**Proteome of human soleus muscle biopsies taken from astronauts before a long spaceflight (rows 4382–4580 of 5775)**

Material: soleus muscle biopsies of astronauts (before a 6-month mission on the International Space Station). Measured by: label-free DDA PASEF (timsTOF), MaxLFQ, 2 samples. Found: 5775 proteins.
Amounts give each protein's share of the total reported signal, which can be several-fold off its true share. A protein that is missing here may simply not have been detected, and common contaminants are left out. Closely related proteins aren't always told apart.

Rank	Gene	Accession	Protein name	Amount (ppm)	Seen in
4382	ABCC9	O60706	ATP-binding cassette sub-family C member 9	6.3	2/2
4383	EIF4ENIF1	Q9NRA8	Eukaryotic translation initiation factor 4E transporter	6.3	1/2
4384	KIAA1671	Q9BY89	Uncharacterized protein KIAA1671	6.3	2/2
4385	LGALS7	P47929	Galectin-7	6.3	1/2
4386	SRBD1	Q8N5C6	S1 RNA-binding domain-containing protein 1	6.3	1/2
4387	FPGT/TNNI3K	O14772	Fucose-1-phosphate guanylyltransferase	6.3	1/2
4388	SLC66A2	Q8N2U9	Solute carrier family 66 member 2	6.3	1/2
4389	PPP1R13L	Q8WUF5	RelA-associated inhibitor	6.3	1/2
4390	SH3BP2	P78314	SH3 domain-binding protein 2	6.3	2/2
4391	SLC17A5	Q9NRA2	Sialin	6.2	1/2
4392	NPC2	P61916	NPC intracellular cholesterol transporter 2	6.2	2/2
4393	C8B	P07358	Complement component C8 beta chain	6.2	1/2
4394	FNDC3B	Q53EP0	Fibronectin type III domain-containing protein 3B	6.2	1/2
4395	IGHV3-74/IGHV3-66/IGHV3-30-3/…	A0A0B4J1X5	Immunoglobulin heavy variable 3-74	6.2	1/2
4396	DUS3L	Q96G46	tRNA-dihydrouridine(47) synthase [NAD(P)(+)]-like	6.2	1/2
4397	RSRC1	Q96IZ7	Serine/Arginine-related protein 53	6.2	1/2
4398	NAGPA	Q9UK23	N-acetylglucosamine-1-phosphodiester alpha-N-acetylglucosaminidase	6.2	1/2
4399	HARS1	P12081	Histidine--tRNA ligase, cytoplasmic	6.2	2/2
4400	COMTD1	Q86VU5	Catechol O-methyltransferase domain-containing protein 1	6.2	1/2
4401	LRG1	P02750	Leucine-rich alpha-2-glycoprotein	6.1	1/2
4402	FSAF1	Q8NDD1	40S small subunit processome assembly factor 1	6.1	1/2
4403	NCEH1	Q6PIU2	Neutral cholesterol ester hydrolase 1	6.1	2/2
4404	GFPT2	O94808	Glutamine--fructose-6-phosphate aminotransferase [isomerizing] 2	6.1	2/2
4405	MYDGF	Q969H8	Myeloid-derived growth factor	6.1	1/2
4406	NLN	Q9BYT8	Neurolysin, mitochondrial	6.1	2/2
4407	TIMM10B	Q9Y5J6	Mitochondrial import inner membrane translocase subunit Tim10 B	6.1	1/2
4408	LLPH	Q9BRT6	Protein LLP homolog	6.1	1/2
4409	ITPK1	Q13572	Inositol-tetrakisphosphate 1-kinase	6.1	1/2
4410	TMEM184C	Q9NVA4	Transmembrane protein 184C	6.1	1/2
4411	HYI	Q5T013	Putative hydroxypyruvate isomerase	6.1	2/2
4412	ABCF3	Q9NUQ8	ATP-binding cassette sub-family F member 3	6.1	2/2
4413	SRFBP1	Q8NEF9	Serum response factor-binding protein 1	6.1	1/2
4414	ARID5B	Q14865	AT-rich interactive domain-containing protein 5B	6.1	1/2
4415	MVB12A	Q96EY5	Multivesicular body subunit 12A	6.1	1/2
4416	SCAMP1	O15126	Secretory carrier-associated membrane protein 1	6.1	1/2
4417	ATR	Q13535	Serine/threonine-protein kinase ATR	6.1	1/2
4418	TAP1	Q03518	Antigen peptide transporter 1	6.1	1/2
4419	AGPAT1	Q99943	1-acyl-sn-glycerol-3-phosphate acyltransferase alpha	6	2/2
4420	TP53I3	Q53FA7	Quinone oxidoreductase PIG3	6	1/2
4421	CTSG	P08311	Cathepsin G	6	2/2
4422	UBQLN1	Q9UMX0	Ubiquilin-1	6	2/2
4423	WASF2	Q9Y6W5	Actin-binding protein WASF2	6	2/2
4424	NDUFAF6	Q330K2	NADH dehydrogenase (ubiquinone) complex I, assembly factor 6	6	2/2
4425	LTBP3	Q9NS15	Latent-transforming growth factor beta-binding protein 3	6	1/2
4426	ARHGEF7	Q14155	Rho guanine nucleotide exchange factor 7	6	1/2
4427	SKA3	Q8IX90	Spindle and kinetochore-associated protein 3	6	1/2
4428	ZER1	Q7Z7L7	Protein zer-1 homolog	6	1/2
4429	PTGR3	Q8N4Q0	Prostaglandin reductase 3	6	1/2
4430	ADCK5	Q3MIX3	Uncharacterized aarF domain-containing protein kinase 5	6	1/2
4431	MTURN	Q8N3F0	Maturin	6	1/2
4432	COG2	Q14746	Conserved oligomeric Golgi complex subunit 2	6	1/2
4433	MTIF3	Q9H2K0	Translation initiation factor IF-3, mitochondrial	6	1/2
4434	PSPC1	Q8WXF1	Paraspeckle component 1	6	2/2
4435	FBXO6	Q9NRD1	F-box only protein 6	6	2/2
4436	TUBA3D/TUBA3C/TUBA3E	P0DPH8	Tubulin alpha-3D chain	6	1/2
4437	MFSD8	A0A286YER2	Major facilitator superfamily domain-containing protein 8	6	1/2
4438	LAMP1	P11279	Lysosome-associated membrane glycoprotein 1	5.9	1/2
4439	SLC35F5	Q8WV83	Solute carrier family 35 member F5	5.9	2/2
4440	TRIR	Q9BQ61	Telomerase RNA component interacting RNase	5.9	2/2
4441	RRP15	Q9Y3B9	RRP15-like protein	5.9	1/2
4442	TFG	Q92734	Protein TFG	5.9	2/2
4443	RBM38	Q9H0Z9	RNA-binding protein 38	5.9	2/2
4444	TERF2	Q15554	Telomeric repeat-binding factor 2	5.9	1/2
4445	TCAF2	A6NFQ2	TRPM8 channel-associated factor 2	5.9	1/2
4446	LSM4	Q9Y4Z0	U6 snRNA-associated Sm-like protein LSm4	5.9	1/2
4447	MRPL48	Q96GC5	Large ribosomal subunit protein mL48	5.8	1/2
4448	P3H1	Q32P28	Prolyl 3-hydroxylase 1	5.8	1/2
4449	CPNE2	Q96FN4	Copine-2	5.8	1/2
4450	OFD1	O75665	Centriole and centriolar satellite protein OFD1	5.8	1/2
4451	HDAC4	P56524	Histone deacetylase 4	5.8	1/2
4452	DGKZ	Q13574	Diacylglycerol kinase zeta	5.8	1/2
4453	WIPI1	Q5MNZ9	WD repeat domain phosphoinositide-interacting protein 1	5.8	1/2
4454	RABGGTB	P53611	Geranylgeranyl transferase type-2 subunit beta	5.8	2/2
4455	BRD7	Q9NPI1	Bromodomain-containing protein 7	5.8	2/2
4456	NFKBIE	O00221	NF-kappa-B inhibitor epsilon	5.8	1/2
4457	WDR62	O43379	WD repeat-containing protein 62	5.8	2/2
4458	HAUS1	Q96CS2	HAUS augmin-like complex subunit 1	5.8	2/2
4459	KMT2D	O14686	Histone-lysine N-methyltransferase 2D	5.8	1/2
4460	PORCN	Q9H237	Protein-serine O-palmitoleoyltransferase porcupine	5.8	1/2
4461	NUDT19	A8MXV4	Acyl-coenzyme A diphosphatase NUDT19	5.7	1/2
4462	AKAP6	Q13023	A-kinase anchor protein 6	5.7	1/2
4463	STYX	Q8WUJ0	Serine/threonine/tyrosine-interacting protein	5.7	1/2
4464	CAD	P27708	Multifunctional protein CAD	5.7	2/2
4465	POLR2H	P52434	DNA-directed RNA polymerases I, II, and III subunit RPABC3	5.7	1/2
4466	SMNDC1	O75940	Survival of motor neuron-related-splicing factor 30	5.7	1/2
4467	NKRF	O15226	NF-kappa-B-repressing factor	5.7	2/2
4468	ZC2HC1A	Q96GY0	Zinc finger C2HC domain-containing protein 1A	5.7	1/2
4469	SNX12	Q9UMY4	Sorting nexin-12	5.7	1/2
4470	MMGT1	Q8N4V1	ER membrane protein complex subunit 5	5.7	1/2
4471	ERGIC2	Q96RQ1	Endoplasmic reticulum-Golgi intermediate compartment protein 2	5.7	1/2
4472	SLC26A11	Q86WA9	Sodium-independent sulfate anion transporter	5.7	1/2
4473	RABL6	Q3YEC7	Rab-like protein 6	5.7	2/2
4474	RANBP3	Q9H6Z4	Ran-binding protein 3	5.7	2/2
4475	SNX4	O95219	Sorting nexin-4	5.7	2/2
4476	USP25	Q9UHP3	Ubiquitin carboxyl-terminal hydrolase 25	5.7	2/2
4477	PNPLA2	Q96AD5	Patatin-like phospholipase domain-containing protein 2	5.6	2/2
4478	OTUD4	Q01804	OTU domain-containing protein 4	5.6	2/2
4479	DAAM1	Q9Y4D1	Disheveled-associated activator of morphogenesis 1	5.6	2/2
4480	LMAN2L	Q9H0V9	VIP36-like protein	5.6	1/2
4481	PURB	Q96QR8	Transcriptional regulator protein Pur-beta	5.6	1/2
4482	MKNK1	Q9BUB5	MAP kinase-interacting serine/threonine-protein kinase 1	5.6	1/2
4483	CAVIN3	Q969G5	Caveolae-associated protein 3	5.6	2/2
4484	PLSCR4	Q9NRQ2	Phospholipid scramblase 4	5.6	1/2
4485	UBE2E3	Q969T4	Ubiquitin-conjugating enzyme E2 E3	5.6	1/2
4486	FCN3	O75636	Ficolin-3	5.6	2/2
4487	PIK3R1	P27986	Phosphatidylinositol 3-kinase regulatory subunit alpha	5.6	2/2
4488	IRF2BPL	Q9H1B7	Probable E3 ubiquitin-protein ligase IRF2BPL	5.6	1/2
4489	CPNE3	O75131	Copine-3	5.6	2/2
4490	NFIB	O00712	Nuclear factor 1 B-type	5.6	1/2
4491	NOM1	Q5C9Z4	Nucleolar MIF4G domain-containing protein 1	5.6	2/2
4492	MCM7	P33993	DNA replication licensing factor MCM7	5.6	2/2
4493	RPL30	P62888	Large ribosomal subunit protein eL30	5.6	1/2
4494	F2	P00734	Prothrombin	5.6	2/2
4495	MFSD10	Q14728	Major facilitator superfamily domain-containing protein 10	5.6	1/2
4496	EMC7	Q9NPA0	Endoplasmic reticulum membrane protein complex subunit 7	5.6	1/2
4497	YES1	P07947	Tyrosine-protein kinase Yes	5.6	1/2
4498	CEP44	Q9C0F1	Centrosomal protein of 44 kDa	5.6	1/2
4499	IGFBP5	P24593	Insulin-like growth factor-binding protein 5	5.6	1/2
4500	ULBP3	Q9BZM4	UL16-binding protein 3	5.6	1/2
4501	QSER1	Q2KHR3	Glutamine and serine-rich protein 1	5.5	1/2
4502	RBP1	P09455	Retinol-binding protein 1	5.5	2/2
4503	GYPC/CNTNAP2	P04921	Glycophorin-C	5.5	1/2
4504	ACSS2	Q9NR19	Acetyl-coenzyme A synthetase, cytoplasmic	5.5	1/2
4505	LSM8	O95777	U6 snRNA-associated Sm-like protein LSm8	5.5	2/2
4506	CABIN1	Q9Y6J0	Calcineurin-binding protein cabin-1	5.5	1/2
4507	USP19	O94966	Ubiquitin carboxyl-terminal hydrolase 19	5.5	2/2
4508	CD81	P60033	CD81 antigen	5.5	1/2
4509	SUGP2	Q8IX01	SURP and G-patch domain-containing protein 2	5.5	1/2
4510	AMBP	P02760	Protein AMBP	5.5	1/2
4511	GLMN	Q92990	Glomulin	5.5	2/2
4512	TMEM14C	Q9P0S9	Transmembrane protein 14C	5.5	2/2
4513	ABCC3	O15438	ATP-binding cassette sub-family C member 3	5.5	1/2
4514	SSR1	P43307	Translocon-associated protein subunit alpha	5.5	2/2
4515	TCF20	Q9UGU0	Transcription factor 20	5.5	1/2
4516	CRADD	P78560	Death domain-containing protein CRADD	5.5	1/2
4517	WDR75	Q8IWA0	WD repeat-containing protein 75	5.5	1/2
4518	SIPA1	Q96FS4	Signal-induced proliferation-associated protein 1	5.5	1/2
4519	NDE1	Q9NXR1	Nuclear distribution protein nudE homolog 1	5.5	1/2
4520	DDX49	Q9Y6V7	Probable ATP-dependent RNA helicase DDX49	5.4	1/2
4521	HRAS	P01112	GTPase HRas	5.4	1/2
4522	DECR2	Q9NUI1	Peroxisomal 2,4-dienoyl-CoA reductase [(3E)-enoyl-CoA-producing]	5.4	1/2
4523	NECAP1	Q8NC96	Adaptin ear-binding coat-associated protein 1	5.4	1/2
4524	COG3	Q96JB2	Conserved oligomeric Golgi complex subunit 3	5.4	2/2
4525	VPS8	Q8N3P4	Vacuolar protein sorting-associated protein 8 homolog	5.4	2/2
4526	STX6	O43752	Syntaxin-6	5.4	1/2
4527	C1QC	P02747	Complement C1q subcomponent subunit C	5.4	2/2
4528	POGZ	Q7Z3K3	Pogo transposable element with ZNF domain	5.4	1/2
4529	PUS1	Q9Y606	Pseudouridylate synthase 1 homolog	5.4	1/2
4530	UBN1	Q9NPG3	Ubinuclein-1	5.4	1/2
4531	NPEPL1	Q8NDH3	Probable aminopeptidase NPEPL1	5.4	2/2
4532	THRAP3	Q9Y2W1	Thyroid hormone receptor-associated protein 3	5.4	2/2
4533	ERLIN1	O75477	Erlin-1	5.4	1/2
4534	SNIP1	Q8TAD8	Smad nuclear-interacting protein 1	5.4	1/2
4535	STARD7	Q9NQZ5	StAR-related lipid transfer protein 7, mitochondrial	5.4	1/2
4536	AP3D1	O14617	AP-3 complex subunit delta-1	5.4	2/2
4537	WDR82	Q6UXN9	WD repeat-containing protein 82	5.4	1/2
4538	LRPAP1	P30533	Alpha-2-macroglobulin receptor-associated protein	5.4	2/2
4539	RPS11	P62280	Small ribosomal subunit protein uS17	5.4	2/2
4540	CACUL1	Q86Y37	CDK2-associated and cullin domain-containing protein 1	5.4	1/2
4541	GATAD2B	Q8WXI9	Transcriptional repressor p66-beta	5.3	2/2
4542	SLC27A4	Q6P1M0	Long-chain fatty acid transport protein 4	5.3	2/2
4543	CILP	O75339	Cartilage intermediate layer protein 1	5.3	2/2
4544	SKA1	Q96BD8	SKA complex subunit 1	5.3	2/2
4545	PLBD2	Q8NHP8	Putative phospholipase B-like 2	5.3	1/2
4546	SIRT3	Q9NTG7	NAD-dependent protein deacetylase sirtuin-3, mitochondrial	5.3	1/2
4547	EIF2AK3	Q9NZJ5	Eukaryotic translation initiation factor 2-alpha kinase 3	5.3	1/2
4548	TBC1D23	Q9NUY8	TBC1 domain family member 23	5.3	1/2
4549	AP4B1	Q9Y6B7	AP-4 complex subunit beta-1	5.3	1/2
4550	LZTS2	Q9BRK4	Leucine zipper putative tumor suppressor 2	5.3	2/2
4551	MNAT1	P51948	CDK-activating kinase assembly factor MAT1	5.3	2/2
4552	NUDT21	O43809	Cleavage and polyadenylation specificity factor subunit 5	5.3	1/2
4553	RUSF1	Q96GQ5	RUS family member 1	5.3	1/2
4554	SEPTIN10	Q9P0V9	Septin-10	5.3	2/2
4555	FAM177A1	Q8N128	Protein FAM177A1	5.3	1/2
4556	TRAM2	Q15035	Translocating chain-associated membrane protein 2	5.3	2/2
4557	CDK9	P50750	Cyclin-dependent kinase 9	5.3	1/2
4558	BRD3	Q15059	Bromodomain-containing protein 3	5.3	1/2
4559	STX3	Q13277	Syntaxin-3	5.3	1/2
4560	MRPS18C	Q9Y3D5	Small ribosomal subunit protein bS18m	5.3	1/2
4561	MBD1	Q9UIS9	Methyl-CpG-binding domain protein 1	5.3	1/2
4562	WAC	Q9BTA9	WW domain-containing adapter protein with coiled-coil	5.3	1/2
4563	KHDRBS1	Q07666	KH domain-containing, RNA-binding, signal transduction-associated protein 1	5.2	2/2
4564	UBE2V2	Q15819	Ubiquitin-conjugating enzyme E2 variant 2	5.2	1/2
4565	SF3B5	Q9BWJ5	Splicing factor 3B subunit 5	5.2	1/2
4566	ARID1B	Q8NFD5	AT-rich interactive domain-containing protein 1B	5.2	2/2
4567	NUP155	O75694	Nuclear pore complex protein Nup155	5.2	2/2
4568	RPL26	P61254	Large ribosomal subunit protein uL24	5.2	2/2
4569	CDC40	O60508	Pre-mRNA-processing factor 17	5.2	1/2
4570	MATN2	O00339	Matrilin-2	5.2	2/2
4571	IRAK1	P51617	Interleukin-1 receptor-associated kinase 1	5.2	1/2
4572	CTDP1	Q9Y5B0	RNA polymerase II subunit A C-terminal domain phosphatase	5.2	2/2
4573	ERGIC3	Q9Y282	Endoplasmic reticulum-Golgi intermediate compartment protein 3	5.2	2/2
4574	SLC30A1	Q9Y6M5	Proton-coupled zinc antiporter SLC30A1	5.2	1/2
4575	PWP2	Q15269	Periodic tryptophan protein 2 homolog	5.2	2/2
4576	TRIP4	Q15650	Activating signal cointegrator 1	5.2	1/2
4577	CASP1	P29466	Caspase-1	5.2	1/2
4578	CC2D1B	Q5T0F9	Coiled-coil and C2 domain-containing protein 1B	5.2	2/2
4579	KIFC1	Q9BW19	Kinesin-like protein KIFC1	5.1	1/2
4580	LRSAM1	Q6UWE0	E3 ubiquitin-protein ligase LRSAM1	5.1	2/2